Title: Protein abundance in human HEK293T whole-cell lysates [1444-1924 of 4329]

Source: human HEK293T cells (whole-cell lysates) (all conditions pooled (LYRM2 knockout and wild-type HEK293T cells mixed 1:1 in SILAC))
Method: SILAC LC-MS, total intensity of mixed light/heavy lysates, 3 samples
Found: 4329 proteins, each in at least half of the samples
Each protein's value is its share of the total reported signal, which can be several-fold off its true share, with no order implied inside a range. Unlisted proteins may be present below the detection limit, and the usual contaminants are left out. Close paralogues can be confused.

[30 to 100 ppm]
AAAS Aladin
AAMP Angio-associated migratory cell protein
AATF Protein AATF
ABHD10 Palmitoyl-protein thioesterase ABHD10, mitochondrial
ABHD14B Putative protein-lysine deacylase ABHD14B
ACAA1 3-ketoacyl-CoA thiolase, peroxisomal
ACAA2 3-ketoacyl-CoA thiolase, mitochondrial
ACACA Acetyl-CoA carboxylase 1
ACAD9 Complex I assembly factor ACAD9, mitochondrial
ACOT1 Acyl-coenzyme A thioesterase 1
ADD1 Alpha-adducin
ADISSP Adipose-secreted signaling protein
ADNP Activity-dependent neuroprotector homeobox protein
AFG3L2 Mitochondrial inner membrane m-AAA protease component AFG3L2
AKAP8L A-kinase anchor protein 8-like
ALDH4A1 Delta-1-pyrroline-5-carboxylate dehydrogenase, mitochondrial
ALG10B/ALG10 Dol-P-Glc:Glc(2)Man(9)GlcNAc(2)-PP-Dol alpha-1,2-glucosyltransferase
ANKFY1 Rabankyrin-5
ANKRD17 Ankyrin repeat domain-containing protein 17
AP3M1 AP-3 complex subunit mu-1
APEH Acylamino-acid-releasing enzyme
APP Amyloid-beta precursor protein
APPL1 DCC-interacting protein 13-alpha
ARHGAP17 Rho GTPase-activating protein 17
ARID1A AT-rich interactive domain-containing protein 1A
ARL6IP5 PRA1 family protein 3
ARMC6 Armadillo repeat-containing protein 6
ARMT1 Damage-control phosphatase ARMT1
ARPC5 Actin-related protein 2/3 complex subunit 5
ARPC5L Actin-related protein 2/3 complex subunit 5-like protein
ATAD1 Outer mitochondrial transmembrane helix translocase
ATAD3B ATPase family AAA domain-containing protein 3B
ATG3 Ubiquitin-like-conjugating enzyme ATG3
ATG4B Cysteine protease ATG4B
ATL2 Atlastin-2
ATP6V0A1 V-type proton ATPase 116 kDa subunit a 1
ATP6V1E1 V-type proton ATPase subunit E 1
ATP6V1F V-type proton ATPase subunit F
BAG3 BAG family molecular chaperone regulator 3
BAIAP2 BAR/IMD domain-containing adapter protein 2
BAZ1A Bromodomain adjacent to zinc finger domain protein 1A
BCAT2 Branched-chain-amino-acid aminotransferase, mitochondrial
BIRC6 Dual E2 ubiquitin-conjugating enzyme/E3 ubiquitin-protein ligase BIRC6
BLVRA Biliverdin reductase A
BRD4 Bromodomain-containing protein 4
C9orf78 Splicing factor C9orf78
CAB39 Calcium-binding protein 39
CAND2 Cullin-associated NEDD8-dissociated protein 2
CAPN7 Calpain-7
CARHSP1 Calcium-regulated heat-stable protein 1
CCDC12 Coiled-coil domain-containing protein 12
CD276 CD276 antigen
CD2BP2 CD2 antigen cytoplasmic tail-binding protein 2
CDC123 Translation initiation factor eIF2 assembly protein
CDK5 Cyclin-dependent kinase 5
CERS2 Ceramide synthase 2
CGGBP1 CGG triplet repeat-binding protein 1
CHAF1A Chromatin assembly factor 1 subunit A
CHCHD2/CHCHD2P9 Coiled-coil-helix-coiled-coil-helix domain-containing protein 2
CHCHD3 MICOS complex subunit MIC19
CHTOP Chromatin target of PRMT1 protein
CIAO1 Probable cytosolic iron-sulfur protein assembly protein CIAO1
CIP2A Protein CIP2A
CKS1B Cyclin-dependent kinases regulatory subunit 1
CLASP1 CLIP-associating protein 1
CNDP2 Cytosolic non-specific dipeptidase
COLGALT1 Procollagen galactosyltransferase 1
COMMD3 COMM domain-containing protein 3
COX17 Cytochrome c oxidase copper chaperone
COX5B Cytochrome c oxidase subunit 5B, mitochondrial
CPNE1 Copine-1
CPSF7 Cleavage and polyadenylation specificity factor subunit 7
CPT2 Carnitine O-palmitoyltransferase 2, mitochondrial
CPVL Probable serine carboxypeptidase CPVL
CRYZ Quinone oxidoreductase
CSK Tyrosine-protein kinase CSK
CSTF3 Cleavage stimulation factor subunit 3
CTCF Transcriptional repressor CTCF
CTH Cystathionine gamma-lyase
CTPS2 CTP synthase 2
CUL3 Cullin-3
CUTA Protein CutA
CWC27 Spliceosome-associated protein CWC27 homolog
CYP51A1 Lanosterol 14-alpha demethylase
DAD1 Dolichyl-diphosphooligosaccharide--protein glycosyltransferase subunit DAD1
DAP3 Small ribosomal subunit protein mS29
DCAF13 DDB1- and CUL4-associated factor 13
DCAF7 DDB1- and CUL4-associated factor 7
DCPS m7GpppX diphosphatase
DCTN4 Dynactin subunit 4
DCXR L-xylulose reductase
DDX23 Probable ATP-dependent RNA helicase DDX23
DDX24 ATP-dependent RNA helicase DDX24
DDX41 Probable ATP-dependent RNA helicase DDX41
DDX50 ATP-dependent RNA helicase DDX50
DDX54 ATP-dependent RNA helicase DDX54
DECR1 2,4-dienoyl-CoA reductase [(3E)-enoyl-CoA-producing], mitochondrial
DHCR24 Delta(24)-sterol reductase
DHCR7 7-dehydrocholesterol reductase
DHRS7 Dehydrogenase/reductase SDR family member 7
DIABLO Diablo IAP-binding mitochondrial protein
DLGAP5 Disks large-associated protein 5
DNAJA3 DnaJ homolog subfamily A member 3, mitochondrial
DNAJC2 DnaJ homolog subfamily C member 2
DNTTIP2 Deoxynucleotidyltransferase terminal-interacting protein 2
DPM1 Dolichol-phosphate mannosyltransferase subunit 1
DSTN Destrin
EBP 3-beta-hydroxysteroid-Delta(8),Delta(7)-isomerase
ECH1 Delta(3,5)-Delta(2,4)-dienoyl-CoA isomerase, mitochondrial
EEA1 Early endosome antigen 1
EFHD2 EF-hand domain-containing protein D2
EHD4 EH domain-containing protein 4
EIF2B1 Translation initiation factor eIF2B subunit alpha
EIF2B2 Translation initiation factor eIF2B subunit beta
EIF4A2 Eukaryotic initiation factor 4A-II
ELP2 Elongator complex protein 2
EMC1 ER membrane protein complex subunit 1
EMC8 ER membrane protein complex subunit 8
EMG1 Ribosomal RNA small subunit methyltransferase NEP1
ENY2 Transcription and mRNA export factor ENY2
EPS15L1 Epidermal growth factor receptor substrate 15-like 1
EXOSC2 Exosome complex component RRP4
EXOSC3 Exosome complex component RRP40
EXOSC4 Exosome complex component RRP41
EXOSC6 Exosome complex component MTR3
EXOSC7 Exosome complex component RRP42
FAF1 FAS-associated factor 1
FANCD2 Fanconi anemia group D2 protein
FERMT2 Fermitin family homolog 2
FKBP10 Peptidyl-prolyl cis-trans isomerase FKBP10
FKBP5 Peptidyl-prolyl cis-trans isomerase FKBP5
FLII Protein flightless-1 homolog
FMR1 Fragile X messenger ribonucleoprotein 1
FTH1 Ferritin heavy chain
GALK1 Galactokinase
GBE1 1,4-alpha-glucan-branching enzyme
GBF1 Golgi-specific brefeldin A-resistance guanine nucleotide exchange factor 1
GCLM Glutamate--cysteine ligase regulatory subunit
GCSH Glycine cleavage system H protein, mitochondrial
GEMIN4 Gem-associated protein 4
GET3 ATPase GET3
GIGYF2 GRB10-interacting GYF protein 2
GINS3 DNA replication complex GINS protein PSF3
GLB1 Beta-galactosidase
GMFB Glia maturation factor beta
GNB1L Guanine nucleotide-binding protein subunit beta-like protein 1
GNB2 Guanine nucleotide-binding protein G(I)/G(S)/G(T) subunit beta-2
GNS N-acetylglucosamine-6-sulfatase
GORASP2 Golgi reassembly-stacking protein 2
GPHN Gephyrin
GPKOW G-patch domain and KOW motifs-containing protein
GPX1 Glutathione peroxidase 1
GSTK1 Glutathione S-transferase kappa 1
GSTM3 Glutathione S-transferase Mu 3
GTF2F1 General transcription factor IIF subunit 1
GTF3C2 General transcription factor 3C polypeptide 2
GYS1 Glycogen [starch] synthase, muscle
HACD3 Very-long-chain (3R)-3-hydroxyacyl-CoA dehydratase 3
HAX1 HCLS1-associated protein X-1
HELLS Lymphoid-specific helicase
HEXA Beta-hexosaminidase subunit alpha
HGH1 Protein HGH1 homolog
HIBADH 3-hydroxyisobutyrate dehydrogenase, mitochondrial
HIBCH 3-hydroxyisobutyryl-CoA hydrolase, mitochondrial
HK2 Hexokinase-2
HLTF Helicase-like transcription factor
HM13 Signal peptide peptidase
HMBS Porphobilinogen deaminase
HMG20A High mobility group protein 20A
HMGN5 High mobility group nucleosome-binding domain-containing protein 5
HNRNPLL Heterogeneous nuclear ribonucleoprotein L-like
HSBP1 Heat shock factor-binding protein 1
HSDL2 Hydroxysteroid dehydrogenase-like protein 2
HSPA14 Heat shock 70 kDa protein 14
HSPA6/HSPA7 Heat shock 70 kDa protein 6
HSPBP1 Hsp70-binding protein 1
HTT Huntingtin
HYPK Huntingtin-interacting protein K
IDI1 Isopentenyl-diphosphate Delta-isomerase 1
IGF2BP2 Insulin-like growth factor 2 mRNA-binding protein 2
ILK Scaffold protein ILK
ILVBL 2-hydroxyacyl-CoA lyase 2
IMP4 U3 small nucleolar ribonucleoprotein protein IMP4
IMPA1 Inositol monophosphatase 1
INTS3 Integrator complex subunit 3
IPO8 Importin-8
ISYNA1 Inositol-3-phosphate synthase 1
ITGB1 Integrin beta-1
IWS1 Protein IWS1 homolog
JPT2 Jupiter microtubule associated homolog 2
KDM1A Lysine-specific histone demethylase 1A
KIF2C Kinesin-like protein KIF2C
KIF4A Chromosome-associated kinesin KIF4A
KIFBP KIF-binding protein
KRR1 KRR1 small subunit processome component homolog
KYAT3 Kynurenine--oxoglutarate transaminase 3
LANCL1 Glutathione S-transferase LANCL1
LARP4 La-related protein 4
LARS2 Leucine--tRNA ligase, mitochondrial
LCLAT1 Lysocardiolipin acyltransferase 1
LIN7C Protein lin-7 homolog C
LRPAP1 Alpha-2-macroglobulin receptor-associated protein
LRRC41 Leucine-rich repeat-containing protein 41
LRRFIP1 Leucine-rich repeat flightless-interacting protein 1
LSM14A Protein LSM14 homolog A
LSM3 U6 snRNA-associated Sm-like protein LSm3
LTV1 Protein LTV1 homolog
LZIC Protein LZIC
M6PR Cation-dependent mannose-6-phosphate receptor
MAP1LC3B/MAP1LC3B2/MAP1LC3A Microtubule-associated protein 1 light chain 3 beta
MAP2K1 Dual specificity mitogen-activated protein kinase kinase 1
MAPRE2 Microtubule-associated protein RP/EB family member 2
MARCKS Myristoylated alanine-rich C-kinase substrate
MBD3 Methyl-CpG-binding domain protein 3
MBNL1/MBNL2 Muscleblind-like protein 1
MCCC2 Methylcrotonoyl-CoA carboxylase beta chain, mitochondrial
MCRIP1 Mapk-regulated corepressor-interacting protein 1
MDC1 Mediator of DNA damage checkpoint protein 1
MEMO1 Protein MEMO1
METAP2 Methionine aminopeptidase 2
METTL3 N(6)-adenosine-methyltransferase catalytic subunit METTL3
MFAP1 Microfibrillar-associated protein 1
MGST3 Glutathione S-transferase 3, mitochondrial
MIA3 Transport and Golgi organization protein 1 homolog
MIX23 Protein MIX23
MKRN2 E3 ubiquitin-protein ligase makorin-2
MMGT1 ER membrane protein complex subunit 5
MMS19 MMS19 nucleotide excision repair protein homolog
MMTAG2 Multiple myeloma tumor-associated protein 2
MOB1A/MOB1B MOB kinase activator 1A
MOV10 Helicase MOV-10
MRPL15 Large ribosomal subunit protein uL15m
MRPL16 Large ribosomal subunit protein uL16m
MRPL17 Large ribosomal subunit protein bL17m
MRPL39 Large ribosomal subunit protein mL39
MRPL46 Large ribosomal subunit protein mL46
MRPS2 Small ribosomal subunit protein uS2m
MRPS23 Small ribosomal subunit protein mS23
MRPS27 Small ribosomal subunit protein mS27
MT-CO1 Cytochrome c oxidase subunit 1
MTR Methionine synthase
MTX1 Metaxin-1
MYO1C Unconventional myosin-Ic
MYO6 Unconventional myosin-VI
NAA25 N-alpha-acetyltransferase 25, NatB auxiliary subunit
NAA50 N-alpha-acetyltransferase 50
NCAPG Condensin complex subunit 3
NCDN Neurochondrin
NCKAP1 Nck-associated protein 1
NDRG1 Protein NDRG1
NDUFA13 NADH dehydrogenase [ubiquinone] 1 alpha subcomplex subunit 13
NDUFA4 Cytochrome c oxidase subunit NDUFA4
NDUFA9 NADH dehydrogenase [ubiquinone] 1 alpha subcomplex subunit 9, mitochondrial
NDUFB10 NADH dehydrogenase [ubiquinone] 1 beta subcomplex subunit 10
NDUFV1 NADH dehydrogenase [ubiquinone] flavoprotein 1, mitochondrial
NHLRC2 NHL repeat-containing protein 2
NIF3L1 NIF3-like protein 1
NIPSNAP2 Protein NipSnap homolog 2
NLN Neurolysin, mitochondrial
NMD3 60S ribosomal export protein NMD3
NNT NAD(P) transhydrogenase, mitochondrial
NOB1 RNA-binding protein NOB1
NOL10 Nucleolar protein 10
NOLC1 Nucleolar and coiled-body phosphoprotein 1
NOP16 Nucleolar protein 16
NTMT1 N-terminal Xaa-Pro-Lys N-methyltransferase 1
NUDT11/NUDT10 Diphosphoinositol polyphosphate phosphohydrolase 3-beta
NUP188 Nucleoporin NUP188
NUP214 Nuclear pore complex protein Nup214
NUP54 Nucleoporin p54
NUP85 Nuclear pore complex protein Nup85
NVL Nuclear valosin-containing protein-like
NXF1 Nuclear RNA export factor 1
OCIAD1 OCIA domain-containing protein 1
OSTF1 Osteoclast-stimulating factor 1
OXSR1 Serine/threonine-protein kinase OSR1
P3H1 Prolyl 3-hydroxylase 1
P4HA1 Prolyl 4-hydroxylase subunit alpha-1
PACSIN3 Protein kinase C and casein kinase substrate in neurons protein 3
PALS2 Protein PALS2
PCBD1 Pterin-4-alpha-carbinolamine dehydratase
PCK2 Phosphoenolpyruvate carboxykinase [GTP], mitochondrial
PCYOX1 Prenylcysteine oxidase 1
PDAP1 28 kDa heat- and acid-stable phosphoprotein
PDCL3 Phosducin-like protein 3
PDS5A Sister chromatid cohesion protein PDS5 homolog A
PDXDC1 Pyridoxal-dependent decarboxylase domain-containing protein 1
PELO Protein pelota homolog
PFDN1 Prefoldin subunit 1
PFDN4 Prefoldin subunit 4
PGM3 Phosphoacetylglucosamine mutase
PITPNA Phosphatidylinositol transfer protein alpha isoform
PLAA Phospholipase A-2-activating protein
PLCG1 1-phosphatidylinositol 4,5-bisphosphate phosphodiesterase gamma-1
PLOD2 Procollagen-lysine,2-oxoglutarate 5-dioxygenase 2
PLOD3 Multifunctional procollagen lysine hydroxylase and glycosyltransferase LH3
PLPBP Pyridoxal phosphate homeostasis protein
PMPCB Mitochondrial-processing peptidase subunit beta
PMVK Phosphomevalonate kinase
PNPO Pyridoxine-5'-phosphate oxidase
POGLUT3 Protein O-glucosyltransferase 3
POLD2 DNA polymerase delta subunit 2
POLDIP2 Polymerase delta-interacting protein 2
POLDIP3 Polymerase delta-interacting protein 3
POLR1A DNA-directed RNA polymerase I subunit RPA1
POLR2E DNA-directed RNA polymerases I, II, and III subunit RPABC1
POP1 Ribonucleases P/MRP protein subunit POP1
PPAN Suppressor of SWI4 1 homolog
PPIE Peptidyl-prolyl cis-trans isomerase E
PPIL1 Peptidyl-prolyl cis-trans isomerase-like 1
PPIL4 Peptidyl-prolyl cis-trans isomerase-like 4
PPP1R12A Protein phosphatase 1 regulatory subunit 12A
PPP1R14B Protein phosphatase 1 regulatory subunit 14B
PPP1R2/PPP1R2B Protein phosphatase inhibitor 2
PPP2R1B Serine/threonine-protein phosphatase 2A 65 kDa regulatory subunit A beta isoform
PPP4R2 Serine/threonine-protein phosphatase 4 regulatory subunit 2
PPP6C Serine/threonine-protein phosphatase 6 catalytic subunit
PPWD1 Peptidylprolyl isomerase domain and WD repeat-containing protein 1
PRIM2 DNA primase large subunit
PRKAR1A cAMP-dependent protein kinase type I-alpha regulatory subunit
PRMT3 Protein arginine N-methyltransferase 3
PRRC2A Protein PRRC2A
PSMF1 Proteasome inhibitor PI31 subunit
PSPH Phosphoserine phosphatase
PTGES2 Prostaglandin E synthase 2
PTK7 Inactive tyrosine-protein kinase 7
PTPN1 Tyrosine-protein phosphatase non-receptor type 1
PTPN23 Tyrosine-protein phosphatase non-receptor type 23
PUM3 Pumilio homolog 3
PUS7 Pseudouridylate synthase 7 homolog
PWP1 Periodic tryptophan protein 1 homolog
PYCR3 Pyrroline-5-carboxylate reductase 3
QTRT2 Queuine tRNA-ribosyltransferase accessory subunit 2
RAB10 Ras-related protein Rab-10
RAB21 Ras-related protein Rab-21
RAD21 Double-strand-break repair protein rad21 homolog
RBM34 RNA-binding protein 34
RBM42 RNA-binding protein 42
RFC2 Replication factor C subunit 2
RFC4 Replication factor C subunit 4
RHEB GTP-binding protein Rheb
RIC8A Chaperone Ric-8A
RNASEH2A Ribonuclease H2 subunit A
ROCK2 Rho-associated protein kinase 2
RPAP3 RNA polymerase II-associated protein 3
RPE Ribulose-phosphate 3-epimerase
RPL36AL/RPL36A Ribosomal protein eL42-like
RPRD1B Regulation of nuclear pre-mRNA domain-containing protein 1B
RPRD2 Regulation of nuclear pre-mRNA domain-containing protein 2
RPS23 Small ribosomal subunit protein uS12
RPS27L Ribosomal protein eS27-like
RRM2 Ribonucleoside-diphosphate reductase subunit M2
RRP15 RRP15-like protein
RRP9 U3 small nucleolar RNA-interacting protein 2
RUFY1 RUN and FYVE domain-containing protein 1
S100A13 Protein S100-A13
SACM1L Phosphatidylinositol-3-phosphatase SAC1
SAFB Scaffold attachment factor B1
SAP18 Histone deacetylase complex subunit SAP18
SCAF8 SR-related and CTD-associated factor 8
SCAMP2 Secretory carrier-associated membrane protein 2
SCD Stearoyl-CoA desaturase
SCRN1 Secernin-1
SDF2L1 Stromal cell-derived factor 2-like protein 1
SEC11A Signal peptidase complex catalytic subunit SEC11A
SEC16A Protein transport protein Sec16A
SEC22B Vesicle-trafficking protein SEC22b
SEC24C Protein transport protein Sec24C
SEC61A1 Protein transport protein Sec61 subunit alpha isoform 1
SEC63 Translocation protein SEC63 homolog
SEPHS1 Selenide, water dikinase 1
SEPTIN9 Septin-9
SF3B6 Splicing factor 3B subunit 6
SH3BGRL Adapter SH3BGRL
SH3GLB1 Endophilin-B1
SIN3A Paired amphipathic helix protein Sin3a
SKIC8 Superkiller complex protein 8
SLC25A11 Mitochondrial 2-oxoglutarate/malate carrier protein
SLC25A6 ADP/ATP translocase 3
SLK STE20-like serine/threonine-protein kinase
SMARCB1 SWI/SNF-related matrix-associated actin-dependent regulator of chromatin subfamily B member 1
SMC6 Structural maintenance of chromosomes protein 6
SMCHD1 Structural maintenance of chromosomes flexible hinge domain-containing protein 1
SMNDC1 Survival of motor neuron-related-splicing factor 30
SMPD4 Sphingomyelin phosphodiesterase 4
SNAP29 Synaptosomal-associated protein 29
SNRPF Small nuclear ribonucleoprotein F
SNX1 Sorting nexin-1
SNX12 Sorting nexin-12
SNX3 Sorting nexin-3
SNX6 Sorting nexin-6
SOAT1 Sterol O-acyltransferase 1
SPART Spartin
SPC24 Kinetochore protein Spc24
SPCS2 Signal peptidase complex subunit 2
SPR Sepiapterin reductase
SRP14 Signal recognition particle 14 kDa protein
SRPK1 SRSF protein kinase 1
SRPRA Signal recognition particle receptor subunit alpha
SRPRB Signal recognition particle receptor subunit beta
SSBP1 Single-stranded DNA-binding protein, mitochondrial
SSR1 Translocon-associated protein subunit alpha
STAM Signal transducing adapter molecule 1
STK26 Serine/threonine-protein kinase 26
STOML2 Stomatin-like protein 2, mitochondrial
STT3B Dolichyl-diphosphooligosaccharide--protein glycosyltransferase subunit STT3B
STX12 Syntaxin-12
SUCLG1 Succinate--CoA ligase [ADP/GDP-forming] subunit alpha, mitochondrial
SUMF2 Inactive C-alpha-formylglycine-generating enzyme 2
SURF4 Surfeit locus protein 4
SYMPK Symplekin
TACO1 Translational activator of cytochrome c oxidase 1
TBC1D4 TBC1 domain family member 4
TBCB Tubulin-folding cofactor B
TCF25 Ribosome quality control complex subunit TCF25
TELO2 Telomere length regulation protein TEL2 homolog
TERF2IP Telomeric repeat-binding factor 2-interacting protein 1
TES Testin
TFG Protein TFG
THNSL1 Threonine synthase-like 1
THOC1 THO complex subunit 1
TIMM9 Mitochondrial import inner membrane translocase subunit Tim9
TKFC Triokinase/FMN cyclase
TLE3 Transducin-like enhancer protein 3
TM9SF2 Transmembrane 9 superfamily member 2
TM9SF3 Transmembrane 9 superfamily member 3
TMED2 Transmembrane emp24 domain-containing protein 2
TMED4 Transmembrane emp24 domain-containing protein 4
TMED7 Transmembrane emp24 domain-containing protein 7
TMEM33 Transmembrane protein 33
TNKS1BP1 182 kDa tankyrase-1-binding protein
TOR1A Torsin-1A
TPD52 Tumor protein D52
TPX2 Targeting protein for Xklp2
TRIM25 E3 ubiquitin/ISG15 ligase TRIM25
TRIP12 E3 ubiquitin-protein ligase TRIP12
TST Thiosulfate sulfurtransferase
TUBA1A/TUBA3D/TUBA3C/… Tubulin alpha-1A chain
TUBGCP2 Gamma-tubulin complex component 2
TWF1 Twinfilin-1
TWF2 Twinfilin-2
UBE2G2 Ubiquitin-conjugating enzyme E2 G2
UBE2S Ubiquitin-conjugating enzyme E2 S
UBE2V1 Ubiquitin-conjugating enzyme E2 variant 1
UBE4B Ubiquitin conjugation factor E4 B
UBQLN2 Ubiquilin-2
UBQLN4 Ubiquilin-4
UBR7 Putative E3 ubiquitin-protein ligase UBR7
UBXN1 UBX domain-containing protein 1
UCK2 Uridine-cytidine kinase 2
UFD1 Ubiquitin recognition factor in ER-associated degradation protein 1
UFL1 E3 UFM1-protein ligase 1
UGDH UDP-glucose 6-dehydrogenase
UPF3B Regulator of nonsense transcripts 3B
UROD Uroporphyrinogen decarboxylase
USP15 Ubiquitin carboxyl-terminal hydrolase 15
USP24 Ubiquitin carboxyl-terminal hydrolase 24
USP8 Ubiquitin carboxyl-terminal hydrolase 8
UTP15 U3 small nucleolar RNA-associated protein 15 homolog
UTP18 U3 small nucleolar RNA-associated protein 18 homolog
UTP20 Small subunit processome component 20 homolog
UTP4 U3 small nucleolar RNA-associated protein 4 homolog
VASP Vasodilator-stimulated phosphoprotein
VWA8 von Willebrand factor A domain-containing protein 8
WBP11 WW domain-binding protein 11
WDR18 WD repeat-containing protein 18
WDR3 WD repeat-containing protein 3
WDR5 WD repeat-containing protein 5
WDR6 tRNA (34-2'-O)-methyltransferase regulator WDR6
WDR75 WD repeat-containing protein 75
WDR77 Methylosome protein WDR77
WDR82 WD repeat-containing protein 82
XPNPEP3 Xaa-Pro aminopeptidase 3
YBX1 Y-box-binding protein 1
YKT6 Synaptobrevin homolog YKT6
YLPM1 YLP motif-containing protein 1
YWHAG 14-3-3 protein gamma
YWHAH 14-3-3 protein eta
ZC3H14 Zinc finger CCCH domain-containing protein 14
ZC3HAV1 Zinc finger CCCH-type antiviral protein 1
ZNF512 Zinc finger protein 512